Pisd, Phosphatidylserine decarboxylase proenzyme, mitochondrial in Mus musculus [Q8BSF4]

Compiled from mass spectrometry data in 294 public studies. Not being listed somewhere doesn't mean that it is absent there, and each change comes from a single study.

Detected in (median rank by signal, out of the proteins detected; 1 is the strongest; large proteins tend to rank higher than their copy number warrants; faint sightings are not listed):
* late 2-cell embryo — #740 of 5200 (2 studies, 590 to 880)
* late 1-cell embryo — #810 of 5200 (2 studies, 670 to 960)
* MII oocytes — #840 of 5200 (3 studies, 660 to 990)
* mini-oocytes — #1100 of 6000 (1 study)
* oocytes — #830 of 3600 (4 studies, 750 to 1300)
* morula — #960 of 3300 (3 studies, 940 to 2300)
* gastric epithelial cells — #1200 of 4400 (1 study)
* 8-cell embryo — #870 of 2400 (3 studies, 830 to 1000)
* 1-cell embryo — #820 of 2000 (2 studies)
* germinal vesicle oocytes — #1100 of 3800 (2 studies, 870 to 1400)
* full-grown oocytes — #1000 of 3200 (2 studies, 1000 to 1100)
* 4-cell embryo — #850 of 2000 (3 studies, 840 to 900)
* 2-cell embryo — #840 of 1800 (2 studies, 780 to 910)
* metaphase II oocytes — #870 of 1600 (1 study)
* cardiomyocytes — #1700 of 5800 (2 studies, 1700 to 1800)
* blastocyst — #1600 of 4300 (4 studies, 1200 to 2100)
* colon epithelium (Mus musculus with Citrobacter rodentium) — #1900 of 6300 (1 study)
* brown adipose tissue — #1800 of 5300 (7 studies, 1500 to 2300)
* NSC-34 cells — #2000 of 6300 (1 study)
* hepatocytes — #2100 of 6600 (3 studies, 1600 to 2200)
* intestinal crypts — #1600 of 3800 (2 studies, 1500 to 1700)
* embryo — #2000 of 5400 (2 studies, 650 to 3300)
* oocytes and preimplantation embryos — #1400 of 2600 (1 study)
* intestinal organoids — #2000 of 5300 (2 studies, 1800 to 2300)
* spinal cord stem cell cultures — #2600 of 7700 (1 study)
* kidney medullary cells — #1900 of 4200 (1 study)
* spermatocytes — #2500 of 7000 (1 study)
* adipose tissue — #2400 of 6500 (1 study)
* Neuro-2a cells — #2500 of 7200 (2 studies, 2100 to 2900)
* CGR8 cells — #2300 of 6000 (1 study)
* astrocytes — #2600 of 6800 (2 studies, 2400 to 2800)
* kidney glomerulus — #3000 of 8800 (1 study)
* B16-F10 cells — #2800 of 7400 (1 study)
* pluripotent stem cells — #2700 of 7000 (1 study)
* kidney tubules — #2600 of 6100 (2 studies, 2500 to 2600)
* small intestine epithelium — #2300 of 4900 (1 study)
* glomerulus — #2600 of 6200 (2 studies, 2200 to 3100)
* C2C12 myotubes — #2500 of 5300 (2 studies, 1900 to 3100)
* kidney — #2600 of 5800 (14 studies, middle half 2300 to 3300)
* C2C12 cells — #2900 of 7200 (1 study)
* spermatogonia — #2700 of 5900 (2 studies, 2600 to 2800)
* small cell lung cancer cells — #2700 of 5700 (1 study)
* RAW264.7 cells — #1900 of 2800 (1 study)
* mIMCD3 cells — #2700 of 5400 (1 study)
* embryonic stem cells — #2600 of 5000 (20 studies, middle half 2200 to 3100)
* activated B cells — #3300 of 7800 (2 studies, 2800 to 3800)
* skin — #2800 of 5400 (2 studies, 1400 to 4200)
* intestinal epithelial cells — #3200 of 7300 (1 study)
* thalamus — #3600 of 8800 (1 study)
* right ventricle — #2700 of 5000 (2 studies, 2700 to 2800)
* cortex — #3200 of 6700 (1 study)
* spinal cord macrophages — #3500 of 8400 (1 study)
* jejunum — #3400 of 7600 (2 studies, 3300 to 3600)
* heart — #2800 of 4900 (11 studies, middle half 2500 to 3100)
* lung adenocarcinoma cells — #3000 of 5500 (1 study)
* small intestine — #3300 of 6900 (1 study)
* liver — #3000 of 5700 (49 studies, middle half 2400 to 3400)
* cerebellum — #3300 of 6700 (4 studies, 2600 to 3800)
* hippocampus — #3300 of 6600 (14 studies, middle half 3100 to 3800)
* Y1 cells — #2300 of 3400 (1 study)
* hepatoma cells — #3700 of 8600 (1 study)
* immortalized macrophages — #2800 of 4900 (1 study)
* BV-2 cells — #3500 of 7100 (2 studies, 3400 to 3500)
* immortalized bone marrow-derived macrophages — #3100 of 5700 (2 studies, 2500 to 3600)
* round spermatids — #3200 of 6100 (2 studies, 3000 to 3400)
* naive CD4+ T cells — #2600 of 3800 (1 study)
* colon epithelial cells — #2800 of 4700 (5 studies, 2000 to 4000)
* left ventricle — #2900 of 4900 (3 studies, 2600 to 3000)
* embryo head — #3600 of 7400 (1 study)
* retinal progenitor cells — #2900 of 4700 (1 study)
* Th2 cells — #3600 of 7200 (1 study)
* soleus muscle — #2900 of 4600 (2 studies, 2400 to 3400)
* cortical astrocytes — #3400 of 6500 (1 study)
* gastruloids — #3000 of 5000 (1 study)
* primary myoblasts — #3300 of 6000 (1 study)
* ML-1 cells — #3600 of 7000 (1 study)
* pancreatic islets — #3900 of 8400 (3 studies, 2800 to 4900)
* pancreatic cancer organoids — #3100 of 5100 (1 study)
* testis — #3500 of 6600 (4 studies, 2700 to 4500)
* fibroblasts — #3900 of 7900 (1 study)
* cortical neurons — #3300 of 5800 (4 studies, 3200 to 4700)
* N9 microglia — #3500 of 6300 (1 study)
* bEnd.3 cells — #3200 of 5300 (2 studies, 3000 to 3400)
* striatum — #3800 of 7700 (2 studies, 3100 to 4500)
* subcutaneous adipose tissue — #4100 of 8700 (1 study)
* MutuDC cells — #3500 of 6400 (1 study)
* brain — #3600 of 6700 (16 studies, middle half 2800 to 4300)
* heart left ventricle — #3000 of 4700 (2 studies, 2600 to 3500)
* primary neurons — #4300 of 9200 (1 study)
* stomach — #4000 of 8000 (2 studies, 3600 to 4400)
* colon — #4200 of 8800 (3 studies, 3200 to 6100)
* pancreatic cancer cells — #3800 of 7100 (1 study)
* colon (Mus musculus with Citrobacter rodentium) — #3100 of 4700 (1 study)
* activated CD4+ T cells — #3200 of 4800 (1 study)
* CD8+ T cells — #3800 of 6800 (6 studies, 2900 to 4500)
* Hoxb8-derived macrophages — #3300 of 5100 (2 studies, 2900 to 3700)
* left atrium — #3400 of 5500 (1 study)
* thymus — #4100 of 7900 (2 studies, 2700 to 5500)
* blood progenitor cells — #4200 of 8300 (1 study)
* prefrontal cortex — #3500 of 5700 (2 studies, 2800 to 4200)
* T cells — #4000 of 7400 (1 study)
* ileum — #3700 of 6100 (1 study)
* CD4+ T cells — #4000 of 7400 (3 studies, 3900 to 4100)
* intestine — #4200 of 7800 (2 studies, 3800 to 4500)
* BMA3.1A7 cells — #3500 of 5500 (1 study)
* LM3 cells — #3600 of 5800 (1 study)
* hypothalamus — #3900 of 6700 (4 studies, 3400 to 4700)
* proximal colon — #3700 of 5900 (1 study)
* Th17 cells — #3800 of 6000 (1 study)
* NIH-3T3 cells — #4000 of 6800 (1 study)
* ovary — #4000 of 6900 (2 studies, 3900 to 4200)
* lung fibroblasts — #4100 of 7100 (1 study)
* IMG microglial cells — #4300 of 7700 (2 studies, 3600 to 5000)
* J774A.1 cells — #3800 of 5900 (1 study)
* visceral adipose tissue — #4600 of 8700 (1 study)
* right atrium — #3600 of 5500 (1 study)
* cerebral cortex — #4200 of 7000 (5 studies, 3200 to 4600)
* hippocampal neurons — #4300 of 7300 (2 studies, 4000 to 4600)
* brain endothelial cells — #4200 of 7200 (1 study)
* microglia — #4700 of 8500 (2 studies, 3800 to 5500)
* head — #3800 of 5800 (1 study)
* bone marrow-derived macrophages — #4100 of 6400 (4 studies, 3500 to 4300)
* retina — #4400 of 7300 (3 studies, 3800 to 5300)
* distal colon — #4000 of 6000 (1 study)
* cancer-associated fibroblasts — #3800 of 5500 (1 study)
* gonadal white adipocytes — #4500 of 7600 (1 study)
* Hepa 1-6 cells — #4500 of 7800 (1 study)
* embryonic fibroblasts — #4300 of 6900 (10 studies, middle half 4200 to 4500)
* tenocytes — #4100 of 6200 (1 study)
* cytotoxic T cells — #4400 of 6600 (1 study)
* cultured microglia — #4600 of 7000 (1 study)
* peritoneal macrophages — #4600 of 6800 (1 study)
* pancreas — #4900 of 7400 (2 studies, 4600 to 5100)
* lung — #5200 of 8400 (5 studies, 3200 to 6400)
* spleen — #5500 of 8800 (2 studies, 5500 to 5600)
* glomeruli — #6100 of 9700 (1 study)

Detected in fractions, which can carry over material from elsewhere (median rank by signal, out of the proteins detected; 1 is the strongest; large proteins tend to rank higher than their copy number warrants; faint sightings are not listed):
* brown adipose tissue, mitochondria — #700 of 4300 (1 study)
* bone marrow, membranes — #2000 of 8500 (1 study)

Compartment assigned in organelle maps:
* mitochondrion — cortical neurons, E14TG2a cells

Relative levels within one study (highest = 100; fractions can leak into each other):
* right ventricle 100, left ventricle 81, left atrium 67, right atrium 46
* BV-2 cells 100, cultured microglia 32, microglia 14
* fractions of neural stem cells: nucleus 100, whole 52, cytosol 39
* fractions of 4T1 cells: blebbisomes 100, motile vesicles 17, 2800 g pellet 8, small extracellular vesicles 4, down to large extracellular vesicles 4

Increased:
* LPS + IL-4 stimulation vs naive, in primary B cells from mouse lymph nodes, activated in culture: 60× (n=3)
* activated vs naive, in primary B cells from mouse lymph nodes: 6.3× (n=3)
* LPS and IL-4 (24 h) vs naive, in CD19+ B cells sorted from lymph nodes of adult C57BL/6 mice: 5.2× (n=3)
* anti-CD40 (40 h) vs naive, in B cells purified from lymph nodes of adult C57BL/6 mice: 3.3× (n=3)
* anti-CD40 + IL-4 (40 h) vs naive, in B cells purified from lymph nodes of adult C57BL/6 mice: 5.1× (n=3)
* anti-IgM (40 h) vs naive, in B cells purified from lymph nodes of adult C57BL/6 mice: 8.3× (n=3)
* anti-IgM + anti-CD40 (40 h) vs naive, in B cells purified from lymph nodes of adult C57BL/6 mice: 9.3× (n=3); this study has 2 more such comparisons
* Compound 27 Elovl1 inhibitor (5 days) vs vehicle, in cytoplasmic fraction of bone marrow cells from INR leukemic mice co-cultured with bone marrow endothelial cells: 1.7× (n=3)
* Compound 27 Elovl1 inhibitor (7 days) vs vehicle, in membrane fraction of bone marrow cells from INR leukemic mice co-cultured with bone marrow endothelial cells: 1.9× (n=3)
* diet-induced obesity (high-fat diet) vs normal chow control, in brown adipose tissue of adult male C57BL/6J mice: 1.9× (n=6)
* CD3/CD28 activation for 24 h vs non-stimulated, empty vector, in primary CD4+ T cells from mice transduced with an empty vector: 1.5× (n=4)
* CD3/CD28 activation for 48 h vs non-stimulated, empty vector, in primary CD4+ T cells from mice transduced with an empty vector: 1.6× (n=4)
* wild-type C. rodentium-attached cells (6 dpi) vs uninfected, in EpCAM+ colonic epithelial cells sorted from distal colon of C57BL/6 mice: 1.4× (n=3)
* CRM12 C. rodentium-attached cells (6 dpi) vs uninfected, in EpCAM+ colonic epithelial cells sorted from distal colon of C57BL/6 mice: 1.5× (n=3)
* day 3 vs day 0 of reprogramming, wild-type, in mouse embryonic fibroblasts and early iPSC colonies during reprogramming with Yamanaka factors: 2.2× (n=3)
* day 3 vs day 0 of reprogramming, CYLD-deficient, in mouse embryonic fibroblasts and early iPSC colonies during reprogramming with Yamanaka factors: 2.4× (n=3)
* Ssbp1 knockout vs control, in ultrapure mitochondria isolated from hearts of 11-week-old mice: 3.2× (n=5)
* Ssbp1 knockout vs control, in ultrapure mitochondria isolated from hearts of 17-week-old mice: 3.6× (n=5)
* cardiac-specific Cox10 knockout vs wild type, in heart of young mice: 1.7× (n=5)
* Tfam knockout vs control, in Percoll-purified mitochondria from hearts of mice: quantified only in Tfam KO (n=2)
* Mterf4 knockout vs control, in Percoll-purified mitochondria from hearts of mice: quantified only in Mterf4 KO (n=4)
* Lrpprc knockout vs control, in Percoll-purified mitochondria from hearts of mice: quantified only in Lrpprc KO (n=3)
* Lrpprc knockout vs control at 7 weeks of age, in Percoll-purified mitochondria from hearts of mice: 2.2× (n=4)
* LPS (6 h) vs untreated, in immortalized mouse macrophages (wild type): 2.6× (n=3)
* LPS (24 h) vs untreated, in immortalized mouse macrophages (wild type): 2.4× (n=3)
* wild-type Citrobacter rodentium infection vs uninfected, in intestinal epithelial cells isolated from the colon of mice: 1.4× (n=2)
* hepatocyte-specific HyD-LIR-Venus expression (Alb-Cre) vs HyD-LIR flox/flox control without Cre, in livers of 5-week-old HyD-LIR flox/flox mice: 1.5×
* NPLC0393 vs no NPLC0393, both with CCl4, in liver of male C57BL/6 mice: 1.3× (n=3)
* IMT vs vehicle, both on a chow diet, in liver tissue of adult male C57BL/6N mice on a chow diet: 3.5× (n=3)
* IMT vs vehicle, both on a high-fat diet, in liver tissue of adult male C57BL/6N mice on a high-fat diet: 3× (n=3)
* IMT vs vehicle, both on a chow diet, in ultrapure mitochondria isolated from liver of adult male C57BL/6N mice on a chow diet: 2.9× (n=3)
* IMT vs vehicle, both on a high-fat diet, in ultrapure mitochondria isolated from liver of adult male C57BL/6N mice on a high-fat diet: 2.7× (n=3)
* high-fat diet alternating with ketogenic diet vs high-fat diet alone, in liver of adult male C57BL/6J mice: 2.5× (n=2)
* liver-specific Lonp1 knockout vs wild type, in liver of mice: 3× (n=3)
* postnatal day 15 vs day 10, in oocytes isolated from mouse ovaries: 1.7× (n=6)
* postnatal day 21 vs day 15, in oocytes isolated from mouse ovaries: 1.6× (n=6)
* old vs young, in back skin of mice: 2.1× (n=4)
* zygotene vs leptotene spermatocytes, in sorted male germ cells from mouse testis: 1.5× (n=3)
* cold (5 °C) vs thermoneutral (30 °C), 3 weeks, in subcutaneous white adipose tissue of male C57BL/6J mice: 4× (n=5)
* hypoxia vs normoxia, wild type, in murine T cells: 2.4× (n=4)
* 5% protein vs 20% protein diet, both high-carbohydrate, wild type, in white adipose tissue of mice: 3.5× (n=4)

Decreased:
* rapamycin vs no rapamycin, both with anti-IgM + anti-CD40 + IL-4, in primary B cells from mouse lymph nodes, activated in culture: 1.7× (n=3)
* blastocyst vs full-grown oocyte, in blastocysts from C57BL/6J female x PWK/PhJ male mice, cultured in vitro from 8-cell embryos vs full-grown oocytes of C57BL/6J female mice: 2.3× (n=2)
* C. rodentium-attached vs non-attached cells, wild-type infection at 6 dpi, in EpCAM+ colonic epithelial cells sorted from distal colon of C57BL/6 mice: 1.3× (n=3)
* Beng50 vs untreated, wild-type cells, in cultured mouse cells with wild-type ZNG1: quantified only in WT untreated (n=4)
* Usp30 knockout vs wild type, IL-2 maintained, in in vitro activated cytotoxic T lymphocytes from mouse, maintained in IL-2: 1.9× (n=4)
* Usp30 knockout vs wild type, both restimulated with anti-CD3 for 4.5 h, in in vitro activated cytotoxic T lymphocytes from mouse, maintained in IL-2: 1.8× (n=4)
* Usp30 knockout vs wild type, both restimulated with anti-CD3 for 4.5 h plus cycloheximide, in in vitro activated cytotoxic T lymphocytes from mouse, maintained in IL-2: 2.1× (n=4)
* Rbm20 P635L knock-in vs wild type, in NP-40 soluble fraction of left ventricles of 14-17 week old mice: 1.3× (n=6)
* Rbm20 R636Q knock-in vs wild type, in NP-40 soluble fraction of left ventricles of 14-17 week old mice: 1.4× (n=6)
* Rbm20 knockout vs wild type, in NP-40 soluble fraction of left ventricles of 14-17 week old mice: 1.4× (n=4)
* 4 weeks vs 1 week of age, in liver of C57BL/6J mice: 2× (n=10)
* hepatocyte Tsc1 knockout with RagA GTP vs wild type, in livers of adult female mice after 24 h fasting: 1.3× (n=4)
* low arginine vs normal arginine medium, both with DMSO, in mouse MBEC4 brain microvascular endothelial cells: quantified only in DMSO control (n=3)

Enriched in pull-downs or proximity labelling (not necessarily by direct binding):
* BMAL1 pull-down vs IgG, nucleolar fraction at ZT8, in pull-downs from nucleolar fractions of livers of wild-type mice vs pull-downs from pooled nucleoplasmic and nucleolar fractions of livers of wild-type mice: quantified only in BMAL1 NO ZT8 (n=4)
* BMAL1 pull-down vs IgG, nucleolar fraction at ZT20, in pull-downs from nucleolar fractions of livers of wild-type mice vs pull-downs from pooled nucleoplasmic and nucleolar fractions of livers of wild-type mice: quantified only in BMAL1 NO ZT20 (n=4)

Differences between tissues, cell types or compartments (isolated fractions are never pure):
* kidney vs brain, in Mus musculus: 1.4× higher (n=2)
* nucleus vs whole cell input, in mouse neural stem cells: 1.9× higher (n=4)
* nucleus vs cytosol, in mouse neural stem cells: 2.5× higher (n=4)
* right atrium vs right ventricle, in heart tissue of mice: 2.1× lower (n=3)

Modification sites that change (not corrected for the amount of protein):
* S345 phosphorylation (Q8BSF4): chronic insulin vs untreated, both insulin-stimulated, in mouse 3T3-L1 adipocytes differentiated in culture: 2.4× lower (n=4)